Title: DL4410C (2-oxoglutarate (2OG) and Fe(II)-dependent oxygenase superfamily protein) in Arabidopsis thaliana [F4JML2]

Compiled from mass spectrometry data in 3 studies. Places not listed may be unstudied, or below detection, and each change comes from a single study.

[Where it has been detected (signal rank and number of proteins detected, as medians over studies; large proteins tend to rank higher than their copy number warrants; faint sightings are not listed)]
  seed [rank 2700 of 7800 (1 study)]
  whole plant [rank 7000 of 10000 (1 study)]

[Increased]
  Cvi-0 vs Col-0, imbibed seeds, monosomal fraction [seeds of Arabidopsis thaliana accession Cvi-0 vs seeds of Arabidopsis thaliana accession Col-0]: 2.4-fold (n=3)